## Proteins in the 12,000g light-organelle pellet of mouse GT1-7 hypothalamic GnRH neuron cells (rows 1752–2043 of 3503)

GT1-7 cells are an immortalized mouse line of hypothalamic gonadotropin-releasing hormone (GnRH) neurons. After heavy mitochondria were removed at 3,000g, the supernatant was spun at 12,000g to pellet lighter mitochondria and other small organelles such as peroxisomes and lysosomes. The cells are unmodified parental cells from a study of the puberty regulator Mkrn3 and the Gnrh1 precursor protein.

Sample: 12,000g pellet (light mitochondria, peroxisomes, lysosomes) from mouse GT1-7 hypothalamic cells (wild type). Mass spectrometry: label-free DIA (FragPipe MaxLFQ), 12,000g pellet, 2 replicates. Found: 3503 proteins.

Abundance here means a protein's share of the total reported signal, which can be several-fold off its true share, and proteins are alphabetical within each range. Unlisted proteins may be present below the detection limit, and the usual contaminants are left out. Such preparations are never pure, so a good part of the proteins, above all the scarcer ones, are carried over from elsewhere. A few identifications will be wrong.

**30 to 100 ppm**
Abcb6, ATP-binding cassette sub-family B member 6 [Q9DC29]; annotated in: cell membrane and mitochondrion
Abcf3, ATP-binding cassette sub-family F member 3 [Q8K268]
Abhd11, sn-1-specific diacylglycerol lipase ABHD11 [Q8K4F5]; annotated in: mitochondrion
Acadsb, Short/branched chain specific acyl-CoA dehydrogenase, mitochondrial [Q9DBL1]; annotated in: mitochondrion
Acat2, Acetyl-CoA acetyltransferase, cytosolic [Q8CAY6]; annotated in: cytoplasm and cytosol
Adk, Adenosine kinase [P55264]; annotated in: nucleus and cytoplasm
Adss2, Adenylosuccinate synthetase isozyme 2 [P46664]; annotated in: cytoplasm and mitochondrion
Agpat4, 1-acyl-sn-glycerol-3-phosphate acyltransferase delta [Q8K4X7]; annotated in: endoplasmic reticulum
Akap1, A-kinase anchor protein 1, mitochondrial [O08715]; annotated in: mitochondrion and endoplasmic reticulum
Akap13, A-kinase anchor protein 13 [E9Q394]; annotated in: cytoplasm and cytosol
Akap8, A-kinase anchor protein 8 [Q9DBR0]; annotated in: nucleus and nucleolus
Aldh5a1, Succinate-semialdehyde dehydrogenase, mitochondrial [Q8BWF0]; annotated in: mitochondrion
Alg1, Chitobiosyldiphosphodolichol beta-mannosyltransferase [Q921Q3]; annotated in: endoplasmic reticulum
Alg2, Alpha-1,3/1,6-mannosyltransferase ALG2 [Q9DBE8]; annotated in: endoplasmic reticulum
Ankfy1, Rabankyrin-5 [Q810B6]; annotated in: cytoplasm and endosome membrane
Ap1g1, AP-1 complex subunit gamma-1 [P22892]; annotated in: Golgi and cytoplasmic vesicle
Apoo, MICOS complex subunit Mic26 [Q9DCZ4]; annotated in: mitochondrion and endoplasmic reticulum
Aprt, Adenine phosphoribosyltransferase [P08030]; annotated in: cytoplasm
Arf6, ADP-ribosylation factor 6 [P62331]; annotated in: cytoplasm and cytosol
Arfgap2, ADP-ribosylation factor GTPase-activating protein 2 [Q99K28]; annotated in: cytoplasm and Golgi
Arl6ip5, PRA1 family protein 3 [Q8R5J9]; annotated in: endoplasmic reticulum and cell membrane
Atp11c, Phospholipid-transporting ATPase 11C [Q9QZW0]; annotated in: cell membrane and endoplasmic reticulum
Atp6v0a2, V-type proton ATPase 116 kDa subunit a 2 [P15920]; annotated in: cell membrane and endosome membrane
Axl, Tyrosine-protein kinase receptor UFO [Q00993]; annotated in: cell membrane
B3glct, Beta-1,3-glucosyltransferase [Q8BHT6]; annotated in: endoplasmic reticulum
Bcas2, Pre-mRNA-splicing factor SPF27 [Q9D287]; annotated in: nucleus and nucleolus
Bzw1, eIF5-mimic protein 2 [Q9CQC6]
Camk2b, Calcium/calmodulin-dependent protein kinase type II subunit beta [P28652]; annotated in: cytoplasm and cytoskeleton
Ccdc51, Mitochondrial potassium channel [Q3URS9]; annotated in: mitochondrion
Cd2ap, CD2-associated protein [Q9JLQ0]; annotated in: cytoplasm and cytoskeleton
Cdipt, CDP-diacylglycerol--inositol 3-phosphatidyltransferase [Q8VDP6]; annotated in: endoplasmic reticulum and cell membrane
Chmp4b, Charged multivesicular body protein 4b [Q9D8B3]; annotated in: cytoplasm and cytosol
Ciapin1, Anamorsin [Q8WTY4]; annotated in: cytoplasm and nucleus
Clcc1, Chloride channel CLIC-like protein 1 [Q99LI2]; annotated in: endoplasmic reticulum
Clcn3, H(+)/Cl(-) exchange transporter 3 [P51791]; annotated in: cytoplasmic vesicle and secretory vesicle membrane
Cmpk1, UMP-CMP kinase [Q9DBP5]; annotated in: nucleus and cytoplasm
Coa7, Cytochrome c oxidase assembly factor 7 [Q921H9]; annotated in: mitochondrion
Col8a1, Collagen alpha-1(VIII) chain [Q00780]; annotated in: secreted and extracellular space
Cops2, COP9 signalosome complex subunit 2 [P61202]; annotated in: cytoplasm and nucleus
Cops5, COP9 signalosome complex subunit 5 [O35864]; annotated in: cytoplasm and cytosol
Coq9, Ubiquinone biosynthesis protein COQ9, mitochondrial [Q8K1Z0]; annotated in: mitochondrion
Cox14, Cytochrome c oxidase assembly protein COX14 [Q8BH51]; annotated in: mitochondrion
Cox20, Cytochrome c oxidase assembly protein COX20, mitochondrial [Q9D7J4]; annotated in: mitochondrion
Cpne2, Copine-2 [P59108]; annotated in: cytoplasm and nucleus
Cr1l, Complement component receptor 1-like protein [Q64735]; annotated in: membrane
Csnk1d, Casein kinase I isoform delta [Q9DC28]; annotated in: cytoplasm and nucleus
Cyp39a1, 24-hydroxycholesterol 7-alpha-hydroxylase [Q9JKJ9]; annotated in: endoplasmic reticulum and microsome membrane
Dazap1, DAZ-associated protein 1 [Q9JII5]; annotated in: cytoplasm and nucleus
Dbi, Acyl-CoA-binding protein [P31786]; annotated in: endoplasmic reticulum and Golgi
Dbnl, Drebrin-like protein [Q62418]; annotated in: cytoplasm and cytoskeleton
Ddb1, DNA damage-binding protein 1 [Q3U1J4]; annotated in: cytoplasm and nucleus
Ddx19a, ATP-dependent RNA helicase DDX19A [Q61655]; annotated in: cytoplasm and nucleus
Ddx39a, ATP-dependent RNA helicase DDX39A [Q8VDW0]; annotated in: nucleus and cytoplasm
Diablo, Diablo IAP-binding mitochondrial protein [Q9JIQ3]; annotated in: mitochondrion and cytoplasm
Dlg3, Disks large homolog 3 [P70175]
Dock11, Dedicator of cytokinesis protein 11 [A2AF47]
Ece2, Endothelin-converting enzyme 2 [B2RQR8]; annotated in: Golgi and cytoplasmic vesicle
Echdc2, Enoyl-CoA hydratase domain-containing protein 2, mitochondrial [Q3TLP5]; annotated in: mitochondrion
Eif2b1, Translation initiation factor eIF2B subunit alpha [Q99LC8]; annotated in: cytoplasm and cytosol
Eif2b4, Translation initiation factor eIF2B subunit delta [Q61749]; annotated in: cytoplasm and cytosol
Eif3j1, Eukaryotic translation initiation factor 3 subunit J-A [Q3UGC7]; annotated in: cytoplasm
Eif3m, Eukaryotic translation initiation factor 3 subunit M [Q99JX4]; annotated in: cytoplasm
Enpp4, Bis(5'-adenosyl)-triphosphatase enpp4 [Q8BTJ4]; annotated in: cell membrane
Erbb2, Receptor tyrosine-protein kinase erbB-2 [P70424]; annotated in: cell membrane and cell projection
Exoc1, Exocyst complex component 1 [Q8R3S6]; annotated in: midbody and midbody ring
Exoc3, Exocyst complex component 3 [Q6KAR6]; annotated in: cytoplasm and perinuclear region
Exoc5, Exocyst complex component 5 [Q3TPX4]; annotated in: cytoplasm and midbody
Fabp5, Fatty acid-binding protein 5 [Q05816]; annotated in: cytoplasm and nucleus
Fam136a, Protein FAM136A [Q9CR98]
Fam98a, Protein FAM98A [Q3TJZ6]
Fam98b, Protein FAM98B [Q80VD1]; annotated in: nucleus and cytoplasm
Farp2, FERM, ARHGEF and pleckstrin domain-containing protein 2 [Q91VS8]
Fkbp15, FK506-binding protein 15 [Q6P9Q6]; annotated in: cytoplasm and cell projection
Fkbp5, Peptidyl-prolyl cis-trans isomerase FKBP5 [Q64378]; annotated in: cytoplasm and nucleus
Flii, Protein flightless-1 homolog [Q9JJ28]; annotated in: nucleus and cytoplasm
G6pdx, Glucose-6-phosphate 1-dehydrogenase X [Q00612]; annotated in: cytoplasm and cytosol
Gas1, Growth arrest-specific protein 1 [Q01721]; annotated in: cell membrane
Gask1b, Golgi-associated kinase 1B [Q3UPI1]; annotated in: Golgi
Ghitm, Growth hormone-inducible transmembrane protein [Q91VC9]; annotated in: mitochondrion
Glrx5, Glutaredoxin-related protein 5, mitochondrial [Q80Y14]; annotated in: mitochondrion
Glt8d1, Glycosyltransferase 8 domain-containing protein 1 [Q6NSU3]; annotated in: membrane
Glt8d2, Glycosyltransferase 8 domain-containing protein 2 [Q640P4]; annotated in: membrane
Gng10, Guanine nucleotide-binding protein G(I)/G(S)/G(O) subunit gamma-10 [Q9CXP8]; annotated in: cell membrane
Gng7, Guanine nucleotide-binding protein G(I)/G(S)/G(O) subunit gamma-7 [Q61016]; annotated in: cell membrane
Gsr, Glutathione reductase, mitochondrial [P47791]; annotated in: mitochondrion and cytoplasm
Gsta3, Glutathione S-transferase A3 [P30115]; annotated in: cytoplasm
Gstm2, Glutathione S-transferase Mu 2 [P15626]; annotated in: cytoplasm
Gyg1, Glycogenin-1 [Q9R062]; annotated in: cytoplasm and nucleus
Hacl1, 2-hydroxyacyl-CoA lyase 1 [Q9QXE0]; annotated in: peroxisome
Hagh, Hydroxyacylglutathione hydrolase, mitochondrial [Q99KB8]; annotated in: mitochondrion and cytoplasm
Hdac6, Protein deacetylase HDAC6 [Q9Z2V5]; annotated in: cytoplasm and cytoskeleton
Hdgfl2, Hepatoma-derived growth factor-related protein 2 [Q3UMU9]; annotated in: cytoplasm and nucleus
Hibadh, 3-hydroxyisobutyrate dehydrogenase, mitochondrial [Q99L13]; annotated in: mitochondrion
Hm13, Signal peptide peptidase [Q9D8V0]; annotated in: endoplasmic reticulum and membrane
Hnrnpdl, Heterogeneous nuclear ribonucleoprotein D-like [Q9Z130]; annotated in: nucleus and cytoplasm
Homer3, Homer protein homolog 3 [Q99JP6]; annotated in: cytoplasm and postsynaptic density
Idh1, Isocitrate dehydrogenase [NADP] cytoplasmic [O88844]; annotated in: cytoplasm and cytosol
Igbp1, Immunoglobulin-binding protein 1 [Q61249]; annotated in: cytoplasm
Igsf3, Immunoglobulin superfamily member 3 [Q6ZQA6]; annotated in: membrane
Il6st, Interleukin-6 receptor subunit beta [Q00560]; annotated in: cell membrane
Ildr2, Immunoglobulin-like domain-containing receptor 2 [B5TVM2]; annotated in: endoplasmic reticulum and cell junction
Impa1, Inositol monophosphatase 1 [O55023]; annotated in: cytoplasm
Inf2, Inverted formin-2 [Q0GNC1]; annotated in: cytoplasm and perinuclear region
Ipo9, Importin-9 [Q91YE6]; annotated in: cytoplasm and nucleus
Ist1, IST1 homolog [Q9CX00]; annotated in: cytoplasmic vesicle and cytoplasm
Itga1, Integrin alpha-1 [Q3V3R4]; annotated in: membrane
Itm2c, Integral membrane protein 2C [Q91VK4]; annotated in: lysosome and cell membrane
Kifc1, Kinesin-like protein KIFC1 [Q9QWT9]; annotated in: nucleus and cytoplasm
L2hgdh, L-2-hydroxyglutarate dehydrogenase, mitochondrial [Q91YP0]; annotated in: mitochondrion
Lemd2, LEM domain-containing protein 2 [Q6DVA0]; annotated in: nucleus and cytoplasm
Lmnb2, Lamin-B2 [P21619]; annotated in: nucleus
Lonp2, Lon protease homolog 2, peroxisomal [Q9DBN5]; annotated in: peroxisome
Lrrc47, Leucine-rich repeat-containing protein 47 [Q505F5]
Lsm2, U6 snRNA-associated Sm-like protein LSm2 [O35900]; annotated in: nucleus
Lsm5, U6 snRNA-associated Sm-like protein LSm5 [P62322]; annotated in: nucleus
Lss, Lanosterol synthase [Q8BLN5]; annotated in: endoplasmic reticulum
Luc7l2, Putative RNA-binding protein Luc7-like 2 [Q7TNC4]; annotated in: nucleus and nucleoplasm
Macf1, Microtubule-actin cross-linking factor 1, isoforms 1/2/3/4 [Q9QXZ0]; annotated in: cytoplasm and cytoskeleton
Mapk3, Mitogen-activated protein kinase 3 [Q63844]; annotated in: cytoplasm and nucleus
Mecr, Enoyl-[acyl-carrier-protein] reductase, mitochondrial [Q9DCS3]; annotated in: mitochondrion
Mesd, LRP chaperone MESD [Q9ERE7]; annotated in: endoplasmic reticulum
Metap2, Methionine aminopeptidase 2 [O08663]; annotated in: cytoplasm
Mfn2, Mitofusin-2 [Q80U63]; annotated in: mitochondrion
Mob1b, MOB kinase activator 1B [Q8BPB0]; annotated in: cytoplasm and nucleus
Mrpl13, Large ribosomal subunit protein uL13m [Q9D1P0]; annotated in: mitochondrion
Mrpl17, Large ribosomal subunit protein bL17m [Q9D8P4]; annotated in: mitochondrion
Mrpl19, Large ribosomal subunit protein bL19m [Q9D338]; annotated in: mitochondrion
Mrpl3, Large ribosomal subunit protein uL3m [Q99N95]; annotated in: mitochondrion
Mrpl35, Large ribosomal subunit protein bL35m [Q9CQL6]; annotated in: mitochondrion
Mrpl37, Large ribosomal subunit protein mL37 [Q921S7]; annotated in: mitochondrion
Mrpl48, Large ribosomal subunit protein mL48 [Q8JZS9]; annotated in: mitochondrion
Mrpl58, Large ribosomal subunit protein mL62 [Q8R035]; annotated in: mitochondrion
Mrps11, Small ribosomal subunit protein uS11m [Q9DCA2]; annotated in: mitochondrion
Mrps14, Small ribosomal subunit protein uS14m [Q9CR88]; annotated in: mitochondrion
Mrps2, Small ribosomal subunit protein uS2m [Q924T2]; annotated in: mitochondrion
Mrps21, Small ribosomal subunit protein bS21m [P58059]; annotated in: mitochondrion
Mrps26, Small ribosomal subunit protein mS26 [Q80ZS3]; annotated in: mitochondrion
Mrps27, Small ribosomal subunit protein mS27 [Q8BK72]; annotated in: cytoplasm and mitochondrion
Mrps31, Small ribosomal subunit protein mS31 [Q61733]; annotated in: mitochondrion
Mrps34, Small ribosomal subunit protein mS34 [Q9JIK9]; annotated in: mitochondrion
Mrps35, Small ribosomal subunit protein mS35 [Q8BJZ4]; annotated in: mitochondrion
Mrps5, Small ribosomal subunit protein uS5m [Q99N87]; annotated in: mitochondrion
Mrps9, Small ribosomal subunit protein uS9m [Q9D7N3]; annotated in: mitochondrion
Mt1, Metallothionein-1 [P02802]
Mtpn, Myotrophin [P62774]; annotated in: cytoplasm and nucleus
Myo18a, Unconventional myosin-XVIIIa [Q9JMH9]; annotated in: Golgi and cytoplasm
Naa10, N-alpha-acetyltransferase 10 [Q9QY36]; annotated in: cytoplasm and nucleus
Naa15, N-alpha-acetyltransferase 15, NatA auxiliary subunit [Q80UM3]; annotated in: cytoplasm and nucleus
Naa50, N-alpha-acetyltransferase 50 [Q6PGB6]; annotated in: cytoplasm and nucleus
Nagpa, N-acetylglucosamine-1-phosphodiester alpha-N-acetylglucosaminidase [Q8BJ48]; annotated in: Golgi
Nars1, Asparagine--tRNA ligase, cytoplasmic [Q8BP47]; annotated in: cytoplasm
Ndrg3, Protein NDRG3 [Q9QYF9]
Ndufv3, NADH dehydrogenase [ubiquinone] flavoprotein 3, mitochondrial [Q8BK30]; annotated in: mitochondrion
Nherf1, Na(+)/H(+) exchange regulatory cofactor NHE-RF1 [P70441]; annotated in: cytoplasm and apical cell membrane
Nipsnap3b, Protein NipSnap homolog 3B [Q9CQE1]; annotated in: cytoplasm and cytosol
Nme1, Nucleoside diphosphate kinase A [P15532]; annotated in: cytoplasm and nucleus
Npc2, NPC intracellular cholesterol transporter 2 [Q9Z0J0]; annotated in: secreted and endoplasmic reticulum
Npepps, Puromycin-sensitive aminopeptidase [Q11011]; annotated in: cytoplasm and cytosol
Nras, GTPase NRas [P08556]; annotated in: cell membrane and Golgi
Numb, Protein numb homolog [Q9QZS3]; annotated in: cell membrane and endosome membrane
Oga, Protein O-GlcNAcase [Q9EQQ9]; annotated in: cytoplasm and nucleus
Oxnad1, Oxidoreductase NAD-binding domain-containing protein 1 [Q8VE38]
P4ha2, Prolyl 4-hydroxylase subunit alpha-2 [Q60716]; annotated in: endoplasmic reticulum
Pafah1b1, Platelet-activating factor acetylhydrolase IB subunit beta [P63005]; annotated in: cytoplasm and cytoskeleton
Pafah1b2, Platelet-activating factor acetylhydrolase IB subunit alpha2 [Q61206]; annotated in: cytoplasm
Pcm1, Pericentriolar material 1 protein [Q9R0L6]; annotated in: cytoplasm and cytoskeleton
Pdhx, Pyruvate dehydrogenase protein X component, mitochondrial [Q8BKZ9]; annotated in: mitochondrion
Pfdn6, Prefoldin subunit 6 [Q03958]
Pfn2, Profilin-2 [Q9JJV2]; annotated in: cytoplasm and cytoskeleton
Pgp, Glycerol-3-phosphate phosphatase [Q8CHP8]
Phactr4, Phosphatase and actin regulator 4 [Q501J7]; annotated in: cytoplasm and cell projection
Phospho1, Phosphoethanolamine/phosphocholine phosphatase [Q8R2H9]; annotated in: extracellular vesicle
Pin1, Peptidyl-prolyl cis-trans isomerase NIMA-interacting 1 [Q9QUR7]; annotated in: nucleus and cytoplasm
Pkn2, Serine/threonine-protein kinase N2 [Q8BWW9]; annotated in: cytoplasm and nucleus
Plcb3, 1-phosphatidylinositol 4,5-bisphosphate phosphodiesterase beta-3 [P51432]; annotated in: cytoplasm and membrane
Pls3, Plastin-3 [Q99K51]; annotated in: cytoplasm
Pmpcb, Mitochondrial-processing peptidase subunit beta [Q9CXT8]; annotated in: mitochondrion
Poldip2, Polymerase delta-interacting protein 2 [Q91VA6]; annotated in: mitochondrion and nucleus
Ppif, Peptidyl-prolyl cis-trans isomerase F, mitochondrial [Q99KR7]; annotated in: mitochondrion
Ppm1f, Protein phosphatase 1F [Q8CGA0]
Ppp2ca, Serine/threonine-protein phosphatase 2A catalytic subunit alpha isoform [P63330]; annotated in: cytoplasm and nucleus
Ppp2r5c, Serine/threonine-protein phosphatase 2A 56 kDa regulatory subunit gamma isoform [Q60996]; annotated in: nucleus and chromosome
Prkar2a, cAMP-dependent protein kinase type II-alpha regulatory subunit [P12367]; annotated in: cytoplasm and cell membrane
Prkca, Protein kinase C alpha type [P20444]; annotated in: cytoplasm and cell membrane
Prkci, Protein kinase C iota type [Q62074]; annotated in: cytoplasm and membrane
Prkg1, cGMP-dependent protein kinase 1 [P0C605]; annotated in: cytoplasm
Prkra, Interferon-inducible double-stranded RNA-dependent protein kinase activator A [Q9WTX2]; annotated in: cytoplasm and perinuclear region
Prpf3, U4/U6 small nuclear ribonucleoprotein Prp3 [Q922U1]; annotated in: nucleus
Prpsap1, Phosphoribosyl pyrophosphate synthase-associated protein 1 [Q9D0M1]
Psme2, Proteasome activator complex subunit 2 [P97372]
Ptbp3, Polypyrimidine tract-binding protein 3 [Q8BHD7]
Ptpa, Serine/threonine-protein phosphatase 2A activator [P58389]; annotated in: cytoplasm and nucleus
Ptprg, Receptor-type tyrosine-protein phosphatase gamma [Q05909]; annotated in: membrane
Puf60, Poly(U)-binding-splicing factor PUF60 [Q3UEB3]; annotated in: nucleus
Pum2, Pumilio homolog 2 [Q80U58]; annotated in: cytoplasm and cytoplasmic granule
Pycr3, Pyrroline-5-carboxylate reductase 3 [Q9DCC4]; annotated in: cytoplasm
Rab12, Ras-related protein Rab-12 [P35283]; annotated in: recycling endosome membrane and lysosome
Rab6b, Ras-related protein Rab-6B [P61294]; annotated in: Golgi and endoplasmic reticulum
Rab8b, Ras-related protein Rab-8B [P61028]; annotated in: cell membrane and cytoplasmic vesicle
Raet1d, Retinoic acid early-inducible protein 1-delta [Q9JI58]; annotated in: cell membrane
Ranbp2, E3 SUMO-protein ligase RanBP2 [Q9ERU9]; annotated in: nucleus and nuclear pore complex
Rasa3, Ras GTPase-activating protein 3 [Q60790]
Rcc2, Protein RCC2 [Q8BK67]; annotated in: nucleus and nucleolus
Rdh14, Retinol dehydrogenase 14 [Q9ERI6]
Rer1, Protein RER1 [Q9CQU3]; annotated in: Golgi
Retreg1, Reticulophagy regulator 1 [Q8VE91]; annotated in: Golgi and endoplasmic reticulum
Rfc4, Replication factor C subunit 4 [Q99J62]; annotated in: nucleus
Rmdn3, Regulator of microtubule dynamics protein 3 [Q3UJU9]; annotated in: mitochondrion and cytoplasm
Rp2, Protein XRP2 [Q9EPK2]; annotated in: cell membrane and cell projection
Rras, Ras-related protein R-Ras [P10833]; annotated in: cell membrane
Scd2, Stearoyl-CoA desaturase 2 [P13011]; annotated in: endoplasmic reticulum and microsome membrane
Sec23ip, SEC23-interacting protein [Q6NZC7]; annotated in: cytoplasmic vesicle and copii-coated vesicle membrane
Sel1l, Protein sel-1 homolog 1 [Q9Z2G6]; annotated in: endoplasmic reticulum
Serpinb6, Serpin B6 [Q60854]; annotated in: cytoplasm
Sf3b1, Splicing factor 3B subunit 1 [Q99NB9]; annotated in: nucleus
Sf3b2, Splicing factor 3B subunit 2 [Q3UJB0]; annotated in: nucleus
Sf3b3, Splicing factor 3B subunit 3 [Q921M3]; annotated in: nucleus
Sh3bgrl3, SH3 domain-binding glutamic acid-rich-like protein 3 [Q91VW3]; annotated in: cytoplasm and cytosol
Slain2, SLAIN motif-containing protein 2 [Q8CI08]; annotated in: cytoplasm and cytoskeleton
Slc15a4, Solute carrier family 15 member 4 [Q91W98]; annotated in: lysosome and endosome membrane
Slc25a20, Mitochondrial carnitine/acylcarnitine carrier protein [Q9Z2Z6]; annotated in: mitochondrion
Slc30a9, Proton-coupled zinc antiporter SLC30A9, mitochondrial [Q5IRJ6]; annotated in: mitochondrion and nucleus
Slc7a6, Y+L amino acid transporter 2 [Q8BGK6]; annotated in: cell membrane
Slc9a1, Sodium/hydrogen exchanger 1 [Q61165]; annotated in: cell membrane and basolateral cell membrane
Smc1a, Structural maintenance of chromosomes protein 1A [Q9CU62]; annotated in: nucleus and chromosome
Snta1, Alpha-1-syntrophin [Q61234]; annotated in: cell membrane and sarcolemma
Snx8, Sorting nexin-8 [Q8CFD4]; annotated in: early endosome membrane
Sort1, Sortilin [Q6PHU5]; annotated in: Golgi and endosome membrane
Spag9, C-Jun-amino-terminal kinase-interacting protein 4 [Q58A65]; annotated in: cytoplasm and perinuclear region
Sparc, SPARC [P07214]; annotated in: secreted and extracellular space
Spg7, Mitochondrial inner membrane m-AAA protease component paraplegin [Q3ULF4]; annotated in: mitochondrion
Spsb2, SPRY domain-containing SOCS box protein 2 [O88838]; annotated in: cytoplasm and cytosol
Sptlc1, Serine palmitoyltransferase 1 [O35704]; annotated in: endoplasmic reticulum
Sptlc2, Serine palmitoyltransferase 2 [P97363]; annotated in: endoplasmic reticulum
Sri, Sorcin [Q6P069]; annotated in: cytoplasm and sarcoplasmic reticulum membrane
Srp19, Signal recognition particle 19 kDa protein [Q9D7A6]; annotated in: cytoplasm and nucleus
Srpk1, SRSF protein kinase 1 [O70551]; annotated in: cytoplasm and nucleus
Ssb, Lupus La protein homolog [P32067]; annotated in: nucleus
Ssrp1, FACT complex subunit SSRP1 [Q08943]; annotated in: nucleus and chromosome
Stx18, Syntaxin-18 [Q8VDS8]; annotated in: endoplasmic reticulum and Golgi
Stx5, Syntaxin-5 [Q8K1E0]; annotated in: endoplasmic reticulum and Golgi
Stx6, Syntaxin-6 [Q9JKK1]; annotated in: Golgi and recycling endosome membrane
Taok3, Serine/threonine-protein kinase TAO3 [Q8BYC6]; annotated in: cytoplasm and cell membrane
Tars2, Threonine--tRNA ligase, mitochondrial [Q3UQ84]; annotated in: mitochondrion
Tbc1d5, TBC1 domain family member 5 [Q80XQ2]; annotated in: endosome membrane and cytoplasmic vesicle
Thbs3, Thrombospondin-3 [Q05895]
Timm17a, Mitochondrial import inner membrane translocase subunit Tim17-A [Q9Z0V8]; annotated in: mitochondrion
Timm21, Mitochondrial import inner membrane translocase subunit Tim21 [Q8CCM6]; annotated in: mitochondrion
Tm9sf1, Transmembrane 9 superfamily member 1 [Q9DBU0]; annotated in: lysosome and cytoplasmic vesicle
Tmc3, Transmembrane channel-like protein 3 [Q7TQ69]; annotated in: membrane
Tmc5, Transmembrane channel-like protein 5 [Q32NZ6]; annotated in: membrane
Tmed5, Transmembrane emp24 domain-containing protein 5 [Q9CXE7]; annotated in: endoplasmic reticulum and Golgi
Tmem120a, Transmembrane protein 120A [Q8C1E7]; annotated in: cell membrane and nucleus
Tmem165, Putative divalent cation/proton antiporter TMEM165 [P52875]; annotated in: Golgi
Tmem33, Transmembrane protein 33 [Q9CR67]; annotated in: endoplasmic reticulum and melanosome
Tmem63a, Mechanosensitive cation channel TMEM63A [Q91YT8]; annotated in: lysosome and early endosome membrane
Tmub1, Transmembrane and ubiquitin-like domain-containing protein 1 [Q9JMG3]; annotated in: membrane and postsynaptic cell membrane
Tmx2, Thioredoxin-related transmembrane protein 2 [Q9D710]; annotated in: endoplasmic reticulum and mitochondrion
Tnks1bp1, 182 kDa tankyrase-1-binding protein [P58871]; annotated in: nucleus and cytoplasm
Tpst1, Protein-tyrosine sulfotransferase 1 [O70281]; annotated in: Golgi
Trmt112, Multifunctional methyltransferase subunit TRM112-like protein [Q9DCG9]; annotated in: nucleus and nucleoplasm
Trmt2a, tRNA (uracil-5-)-methyltransferase homolog A [Q8BNV1]; annotated in: cytoplasm and cytosol
Tspan14, Tetraspanin-14 [Q8QZY6]; annotated in: cell membrane
Tspan6, Tetraspanin-6 [O70401]; annotated in: membrane
Tubg1, Tubulin gamma-1 chain [P83887]; annotated in: cytoplasm and cytoskeleton
Tysnd1, Peroxisomal leader peptide-processing protease [Q9DBA6]; annotated in: peroxisome
U2af2, Splicing factor U2AF 65 kDa subunit [P26369]; annotated in: nucleus
Ubap2, Ubiquitin-associated protein 2 [Q91VX2]; annotated in: nucleus and chromosome
Ube2k, Ubiquitin-conjugating enzyme E2 K [P61087]; annotated in: cytoplasm
Ubxn1, UBX domain-containing protein 1 [Q922Y1]; annotated in: cytoplasm
Uchl5, Ubiquitin carboxyl-terminal hydrolase isozyme L5 [Q9WUP7]; annotated in: cytoplasm and nucleus
Ufl1, E3 UFM1-protein ligase 1 [Q8CCJ3]; annotated in: endoplasmic reticulum and cytoplasm
Umps, Uridine 5'-monophosphate synthase [P13439]
Usp7, Ubiquitin carboxyl-terminal hydrolase 7 [Q6A4J8]; annotated in: nucleus and cytoplasm
Usp9x, Ubiquitin carboxyl-terminal hydrolase 9X [P70398]; annotated in: cytoplasm and cytosol
Ust, Uronyl 2-sulfotransferase [Q8BUB6]; annotated in: Golgi
Vps13a, Intermembrane lipid transfer protein VPS13A [Q5H8C4]; annotated in: mitochondrion and endoplasmic reticulum
Vps13c, Intermembrane lipid transfer protein VPS13C [Q8BX70]; annotated in: mitochondrion and lipid droplet
Vps28, Vacuolar protein sorting-associated protein 28 homolog [Q9D1C8]; annotated in: cell membrane and late endosome membrane
Vti1a, Vesicle transport through interaction with t-SNAREs homolog 1A [O89116]; annotated in: Golgi
Vti1b, Vesicle transport through interaction with t-SNAREs homolog 1B [O88384]; annotated in: early endosome membrane and late endosome membrane
Washc1, WASH complex subunit 1 [Q8VDD8]; annotated in: early endosome membrane and recycling endosome membrane
Washc2, WASH complex subunit 2 [Q6PGL7]; annotated in: early endosome membrane and cell membrane
Wdr48, WD repeat-containing protein 48 [Q8BH57]; annotated in: nucleus and cytoplasm
Wdr5, WD repeat-containing protein 5 [P61965]; annotated in: nucleus
Wfs1, Wolframin [P56695]; annotated in: endoplasmic reticulum and cytoplasmic vesicle
Wnt5a, Protein Wnt-5a [P22725]; annotated in: secreted and extracellular space
Xrn2, 5'-3' exoribonuclease 2 [Q9DBR1]; annotated in: nucleus and nucleolus
Yars2, Tyrosine--tRNA ligase, mitochondrial [Q8BYL4]; annotated in: mitochondrion
Yipf3, Protein YIPF3 [Q3UDR8]; annotated in: cell membrane and Golgi
Zc3hav1, Zinc finger CCCH-type antiviral protein 1 [Q3UPF5]; annotated in: cytoplasm and nucleus
Zdhhc5, Palmitoyltransferase ZDHHC5 [Q8VDZ4]; annotated in: cell membrane